== HexCer 18:1;O2/22:1;O ==

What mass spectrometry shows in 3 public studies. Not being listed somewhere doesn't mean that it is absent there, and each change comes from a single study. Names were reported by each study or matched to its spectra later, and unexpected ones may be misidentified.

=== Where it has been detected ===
* hippocampus (Homo sapiens) | 1 study
* brain (Mesocricetus auratus) | 1 study
* brain (Mus musculus) | 1 study